sca-1, Calcium-transporting ATPase, Caenorhabditis elegans

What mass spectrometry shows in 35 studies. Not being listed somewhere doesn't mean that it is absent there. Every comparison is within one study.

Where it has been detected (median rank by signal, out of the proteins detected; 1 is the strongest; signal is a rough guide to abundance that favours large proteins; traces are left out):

young adult  #110 of 3000 (4 studies, 17 to 3200)
L4 larva  #80 of 1700 (1 study)
whole animal  #140 of 4300 (5 studies, 62 to 400)
intestine  #120 of 2100 (1 study)
whole body  #180 of 4700 (7 studies, 140 to 270)
whole organism  #200 of 3800 (7 studies, 89 to 500)
adult worm  #190 of 2100 (1 study)
whole worm  #190 of 1400 (1 study)
dauer larva  #340 of 3100 (1 study)
gonad  #320 of 2500 (1 study)
larva  #590 of 3300 (1 study)
germline  #280 of 720 (1 study)
embryo  #760 of 1900 (1 study)

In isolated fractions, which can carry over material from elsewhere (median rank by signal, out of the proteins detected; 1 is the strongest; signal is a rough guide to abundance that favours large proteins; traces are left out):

whole animal, insoluble fraction  #44 of 3900 (1 study)
whole-animal lysate, insoluble fraction  #72 of 2700 (1 study)
whole animal, polysomes  #81 of 2900 (1 study)
larva, soluble fraction  #160 of 790 (1 study)
whole-animal lysate, soluble fraction  #370 of 4000 (1 study)

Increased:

mobility class C vs mobility class B [single whole aged Caenorhabditis elegans worms]: 1.5× (n=10)

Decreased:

UV-B (60 mJ/cm2, 6 h) vs mock treatment [whole L1 larvae of Caenorhabditis elegans lin-52(n771) mutants]: 1.7× (n=5)
day 6 vs day 0, wild type [insoluble protein aggregates from Caenorhabditis elegans]: 1.6× (n=3)
added Sip1 vs no added chaperone [soluble fraction of lysate from non-synchronized hsp-17 deletion Caenorhabditis elegans heated at 37 °C]: 1.9× (n=4)
day 15 vs day 1 of adulthood, wild type [whole adult C. elegans worms]: 2.1× (n=4)

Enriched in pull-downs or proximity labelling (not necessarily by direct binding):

SUTU-7::TurboID pull-down vs rab-3 promoter TurboID control pull-down [streptavidin pull-downs from whole-worm lysates of Caenorhabditis elegans]: 28× (n=3)
ENDU-2::EGFP pull-down vs control pull-down [anti-GFP immunoprecipitates from Caenorhabditis elegans animals]: 4.4× (n=2)

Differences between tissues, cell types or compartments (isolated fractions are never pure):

gonad vs intestine, single-worm tissue [Caenorhabditis elegans]: 4.9× lower (n=6)
gonad vs intestine, tissue pooled from five worms [Caenorhabditis elegans]: 5.5× lower (n=4)
gonad vs intestine [Caenorhabditis elegans]: 6.5× lower (n=3)